treA (Trehalose-6-phosphate hydrolase) in Bacillus subtilis [P39795]

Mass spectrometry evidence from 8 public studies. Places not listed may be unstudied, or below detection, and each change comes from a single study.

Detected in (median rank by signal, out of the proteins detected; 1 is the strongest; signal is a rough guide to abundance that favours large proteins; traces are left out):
• cultured cells; #240 of 1700 (5 studies, 74 to 360)
• spores and germinating cells; #710 of 1500 (1 study)

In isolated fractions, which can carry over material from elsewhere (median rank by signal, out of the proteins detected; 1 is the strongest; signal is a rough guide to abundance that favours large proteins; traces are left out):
• cultured cells, soluble fraction; #150 of 1700 (1 study)
• cultured cells, cytosol; #120 of 800 (1 study)

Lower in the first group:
• 3% ethanol (60 min) vs untreated, in stressosome deletion strain — Bacillus subtilis PY79 cells with clean deletion of rsbRA-rsbS and all other stressosome components — 1.6× (n=3)
• 3% ethanol (60 min) vs untreated, in rsbRA/rsbS stop-codon strain — Bacillus subtilis PY79 cells with stop codons in rsbRA and rsbS and deletion of other stressosome components — 1.8× (n=3)
• transition phase vs late exponential phase, wild type — Bacillus subtilis 168 cells grown in LB — 2.1× (n=4)
• transition phase vs late exponential phase, ymcA deletion — Bacillus subtilis 168 cells grown in LB — 1.6× (n=4)
• 20 h vs 8 h of biofilm growth — pellicle biofilm of Bacillus subtilis NCIB 3610 — 19× (n=3)
• 32 h vs 8 h of biofilm growth — pellicle biofilm of Bacillus subtilis NCIB 3610 — 10× (n=3)